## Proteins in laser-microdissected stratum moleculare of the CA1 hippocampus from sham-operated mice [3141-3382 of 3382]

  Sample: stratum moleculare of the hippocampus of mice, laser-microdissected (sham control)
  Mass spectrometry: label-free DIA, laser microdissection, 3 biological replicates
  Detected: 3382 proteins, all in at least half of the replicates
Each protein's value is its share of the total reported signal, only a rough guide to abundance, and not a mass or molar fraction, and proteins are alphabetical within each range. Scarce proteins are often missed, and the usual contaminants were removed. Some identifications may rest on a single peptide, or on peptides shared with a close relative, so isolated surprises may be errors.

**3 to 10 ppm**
Lysosomal acid phosphatase (Acp2); Adenylosuccinate synthetase isozyme 1 (Adss1); Axin interactor, dorsalization-associated protein (Aida); Apoptosis-inducing factor 3 (Aifm3); Aminoacyl tRNA synthase complex-interacting multifunctional protein 2 (Aimp2); A-kinase anchor protein 12 (Akap12); Brefeldin A-inhibited guanine nucleotide-exchange protein 1 (Arfgef1); Brefeldin A-inhibited guanine nucleotide-exchange protein 3 (Arfgef3); Argininosuccinate lyase (Asl); Cysteine protease ATG4C (Atg4c); Bridging integrator 2 (Bin2); Complement C3 (C3); Calpain-7 (Capn7); Caspase-3 (Casp3); Coiled-coil domain-containing protein 136 (Ccdc136); Cell division cycle 5-like protein (Cdc5l); Cilia- and flagella-associated protein 418 (Cfap418); Chromodomain-helicase-DNA-binding protein 4 (Chd4); Charged multivesicular body protein 7 (Chmp7).
Calsyntenin-1 (Clstn1); CKLF-like MARVEL transmembrane domain-containing protein 4 (Cmtm4); COMM domain-containing protein 1 (Commd1); 2-methoxy-6-polyprenyl-1,4-benzoquinol methylase, mitochondrial (Coq5); Chondroitin sulfate proteoglycan 4 (Cspg4); Cytoplasmic tRNA 2-thiolation protein 2 (Ctu2); Cytochrome b5 (Cyb5a); ATP-dependent RNA helicase DDX3Y (Ddx3y); ATP-dependent RNA helicase DHX30 (Dhx30); DIS3-like exonuclease 2 (Dis3l2); DnaJ homolog subfamily C member 8 (Dnajc8); Dedicator of cytokinesis protein 7 (Dock7); Dipeptidyl peptidase 2 (Dpp7); Enhancer of mRNA-decapping protein 3 (Edc3); EH domain-binding protein 1 (Ehbp1); EH domain-containing protein 4 (Ehd4); Glycerophosphocholine cholinephosphodiesterase ENPP6 (Enpp6); Ectopic P granules protein 5 homolog (Epg5); Ephrin type-B receptor 1 (Ephb1).
Extended synaptotagmin-2 (Esyt2); Coagulation factor XIII A chain (F13a1); Soluble lamin-associated protein of 75 kDa (Fam169a); F-box/WD repeat-containing protein 11 (Fbxw11); Ferredoxin-2, mitochondrial (Fdx2); NADPH:adrenodoxin oxidoreductase, mitochondrial (Fdxr); Protein fem-1 homolog A-like (Fem1al/Fem1c/Fem1aa); FGFR1 oncogene partner 2 homolog (Fgfr1op2); FK506-binding protein 15 (Fkbp15); Protein flightless-1 homolog (Flii); Fucose mutarotase (Fuom); Golgi to ER traffic protein 4 homolog (Get4); ADP-ribosylation factor-binding protein GGA3 (Gga3); Golgi apparatus protein 1 (Glg1); Glutamate receptor-interacting protein 1 (Grip1); Hemoglobin subunit alpha (Hba); Holocytochrome c-type synthase (Hccs); Histone deacetylase 1 (Hdac1); E3 ubiquitin-protein ligase HECW2 (Hecw2).
Hydroxymethylglutaryl-CoA lyase, mitochondrial (Hmgcl); Non-histone chromosomal protein HMG-17 (Hmgn2); Heterogeneous nuclear ribonucleoprotein U-like protein 1 (Hnrnpul1); 11-beta-hydroxysteroid dehydrogenase 1 (Hsd11b1); Inosine-5'-monophosphate dehydrogenase 1 (Impdh1); Junction-mediating and -regulatory protein (Jmy); A-type voltage-gated potassium channel KCND3 (Kcnd3); Potassium channel subfamily K member 1 (Kcnk1); Kinectin (Ktn1); Leucine-rich repeat and fibronectin type-III domain-containing protein 3 (Lrfn3); U6 snRNA-associated Sm-like protein LSm2 (Lsm2); Protein mago nashi homolog (Magoh); Dual specificity mitogen-activated protein kinase kinase 7 (Map2k7); Microtubule-associated serine/threonine-protein kinase 1 (Mast1); MAM domain-containing glycosylphosphatidylinositol anchor protein 2 (Mdga2); Malectin (Mlec); 55 kDa erythrocyte membrane protein (Mpp1); Small ribosomal subunit protein uS11m (Mrps11); Metastasis-associated protein MTA1 (Mta1).
Myeloid-derived growth factor (Mydgf); Alpha-N-acetylgalactosaminidase (Naga); Complex I intermediate-associated protein 30, mitochondrial (Ndufaf1); NADH dehydrogenase [ubiquinone] iron-sulfur protein 5 (Ndufs5); NHL repeat-containing protein 2 (Nhlrc2); Protein NipSnap homolog 3B (Nipsnap3b); Nucleoside diphosphate kinase homolog 7 (Nme7); Nucleolar protein 56 (Nop56); RNA-binding protein Nova-1 (Nova1); RNA-binding protein Nova-2 (Nova2); Netrin-G1 (Ntng1); Nuclear pore complex protein Nup93 (Nup93); NTF2-related export protein 2 (Nxt2/Nxt1); Polyadenylate-binding protein 2 (Pabpn1); Choline-phosphate cytidylyltransferase A (Pcyt1a); Phosducin-like protein (Pdcl); Phosphoglucomutase-like protein 5 (Pgm5); Protein phosphatase 1L (Ppm1l); Serine/threonine-protein phosphatase 6 regulatory subunit 1 (Ppp6r1).
cAMP-dependent protein kinase catalytic subunit alpha (Prkaca); Protein kinase C zeta type (Prkcz/Prkci); Prospero homeobox protein 1 (Prox1); Pre-mRNA-processing factor 6 (Prpf6); Protein PRRC2C (Prrc2c); Serine protease 48 (Prss48); Proteasome activator complex subunit 3 (Psme3); Polypyrimidine tract-binding protein 1 (Ptbp1); Receptor-type tyrosine-protein phosphatase-like N (Ptprn); UPF0729 protein C18orf32 homolog (Q91WE4); Ras-related protein Rab-27A (Rab27a); RalA-binding protein 1 (Ralbp1); Ran-binding protein 9 (Ranbp9); Reticulocalbin-2 (Rcn2); RNA polymerase II-associated protein 3 (Rpap3); Protein S100-A1 (S100a1); Ribosome maturation protein SBDS (Sbds); Secretory carrier-associated membrane protein 2 (Scamp2); Sodium channel protein type 8 subunit alpha (Scn8a).
Protein SCO2 homolog, mitochondrial (Sco2); Protein transport protein Sec24A (Sec24a); Protein sel-1 homolog 1 (Sel1l); Splicing factor 3A subunit 2 (Sf3a2); Splicing factor 3B subunit 6 (Sf3b6); Leucine-rich repeat protein SHOC-2 (Shoc2); Urea transporter 1 (Slc14a1); Sodium-dependent serotonin transporter (Slc6a4); SLIT and NTRK-like protein 2 (Slitrk2); SWI/SNF-related matrix-associated actin-dependent regulator of chromatin subfamily E member 1 (Smarce1); Sphingomyelin phosphodiesterase (Smpd1); U2 small nuclear ribonucleoprotein A' (Snrpa1); Small nuclear ribonucleoprotein Sm D1 (Snrpd1); Serine/threonine-protein kinase 38-like (Stk38l); Stonin-2 (Ston2); Striatin-3 (Strn3); Syntaxin-binding protein 3 (Stxbp3); TGF-beta-activated kinase 1 and MAP3K7-binding protein 1 (Tab1); TBC1 domain family member 9B (Tbc1d9b).
Transducin beta-like protein 2 (Tbl2); Transmembrane emp24 domain-containing protein 2 (Tmed2); Mechanosensitive cation channel TMEM63B (Tmem63b); Mitochondrial import receptor subunit TOM40 homolog (Tomm40); DNA topoisomerase 2-beta (Top2b); Trafficking protein particle complex subunit 2-like protein (Trappc2l); Tau-tubulin kinase 1 (Ttbk1); Ubiquitin conjugation factor E4 A (Ube4a); UBX domain-containing protein 7 (Ubxn7); Ubiquitin carboxyl-terminal hydrolase isozyme L3 (Uchl3); Uridine-cytidine kinase 1 (Uck1); Ubiquitin-fold modifier-conjugating enzyme 1 (Ufc1); Exportin-5 (Xpo5); Zinc finger CCCH domain-containing protein 15 (Zc3h15); Zinc finger RNA-binding protein (Zfr); CAAX prenyl protease 1 homolog (Zmpste24); BUB3-interacting and GLEBS motif-containing protein ZNF207 (Znf207).

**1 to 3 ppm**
Jouberin (Ahi1); BAG family molecular chaperone regulator 3 (Bag3); Mitochondrial chaperone BCS1 (Bcs1l); Cold-inducible RNA-binding protein (Cirbp); Contactin-3 (Cntn3); Coronin-2A (Coro2a); Complexin-2 (Cplx2); Aspartate--tRNA ligase, mitochondrial (Dars2); Dystonin (Dst); Eukaryotic translation initiation factor 2A (Eif2a); Persulfide dioxygenase ETHE1, mitochondrial (Ethe1); Exosome complex component MTR3 (Exosc6); Fragile X messenger ribonucleoprotein 1 (Fmr1); H-2 class I histocompatibility antigen, D-B alpha chain (H2-D1/H2-Q7/H2-Q8/…).
Histone deacetylase 4 (Hdac4); Isopentenyl-diphosphate Delta-isomerase 1 (Idi1); Integral membrane protein 2C (Itm2c); Kelch-like protein 26 (Klhl26); LETM1 domain-containing protein 1 (Letmd1); Serine/threonine-protein kinase LMTK2 (Lmtk2); Putative RNA-binding protein Luc7-like 1 (Luc7l); Putative RNA-binding protein Luc7-like 2 (Luc7l2); Cation-dependent mannose-6-phosphate receptor (M6pr); Target of rapamycin complex subunit LST8 (Mlst8); Adenylyltransferase and sulfurtransferase MOCS3 (Mocs3); Myosin phosphatase Rho-interacting protein (Mprip); Large ribosomal subunit protein uL1m (Mrpl1); Mitochondrial fission regulator 1-like (Mtfr1l).
Methionine synthase (Mtr); Nectin-1 (Nectin1); Nucleoside diphosphate kinase 3 (Nme3); Nuclear mitotic apparatus protein 1 (Numa1); Oxysterol-binding protein-related protein 9 (Osbpl9); Serine/threonine-protein kinase PAK 5 (Pak5); Presequence protease, mitochondrial (Pitrm1); Phospholipase D2 (Pld2); Plexin-A2 (Plxna2); Pinin (Pnn); Protein O-linked-mannose beta-1,4-N-acetylglucosaminyltransferase 2 (Pomgnt2); Protein phosphatase 1G (Ppm1g); Protein phosphatase 1 regulatory subunit 3G (Ppp1r3g); 5'-AMP-activated protein kinase catalytic subunit alpha-2 (Prkaa2).
5'-AMP-activated protein kinase subunit gamma-2 (Prkag2); Prostaglandin F2 receptor negative regulator (Ptgfrn); Protein C1orf43 homolog (Q8R092); Uncharacterized protein C2orf72 homolog (Q9CYS6); Reelin (Reln); E3 ubiquitin-protein ligase RNF126 (Rnf126); Splicing factor 1 (Sf1); Solute carrier family 23 member 2 (Slc23a2); Structural maintenance of chromosomes protein 3 (Smc3); Sphingomyelin phosphodiesterase 2 (Smpd2); Sorting nexin-32 (Snx32); Transforming acidic coiled-coil-containing protein 2 (Tacc2); Chemokine-like protein TAFA-2 (Tafa2); TBC1 domain family member 15 (Tbc1d15).
Teneurin-1 (Tenm1); Transmembrane 9 superfamily member 4 (Tm9sf4); Tumor protein D52 (Tpd52); Transformer-2 protein homolog alpha (Tra2a); Hamartin (Tsc1); Splicing factor U2AF 26 kDa subunit (U2af1l4); Ubiquitin-associated and SH3 domain-containing protein B (Ubash3b); Ubiquitin conjugation factor E4 B (Ube4b); Vacuolar protein sorting-associated protein 26C (Vps26c); WD repeat and FYVE domain-containing protein 3 (Wdfy3); WW domain-containing oxidoreductase (Wwox); NEDD4-like E3 ubiquitin-protein ligase WWP2 (Wwp2); Zinc finger FYVE domain-containing protein 1 (Zfyve1); DBIRD complex subunit ZNF326 (Znf326).

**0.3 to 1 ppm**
Alkyldihydroxyacetonephosphate synthase, peroxisomal (Agps); Cell division cycle protein 23 homolog (Cdc23); Contactin-associated protein-like 4 (Cntnap4); E3 ubiquitin-protein transferase MAEA (Maea); 4'-phosphopantetheine phosphatase (Pank4); Phosphatidylinositol 3-kinase catalytic subunit type 3 (Pik3c3); Nucleoporin SEH1 (Seh1l); Signal transducer and activator of transcription 1 (Stat1); Ubiquitin thioesterase OTU1 (Yod1); Zyxin (Zyx).

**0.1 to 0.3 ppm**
Peroxisomal acyl-coenzyme A oxidase 1 (Acox1).

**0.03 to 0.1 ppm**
Desmin (Des); Prefoldin subunit 6 (Pfdn6).

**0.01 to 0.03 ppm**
Splicing regulator ARVCF (Arvcf); Diacylglycerol lipase-beta (Daglb); Dephospho-CoA kinase domain-containing protein (Dcakd); GMP reductase 1 (Gmpr); Ribosomal protein S6 kinase beta-1 (Rps6kb1); Short coiled-coil protein (Scoc); Leukocyte elastase inhibitor A (Serpinb1a); Vacuolar protein sorting-associated protein 8 homolog (Vps8).

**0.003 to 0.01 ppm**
Aspartyl/asparaginyl beta-hydroxylase (Asph).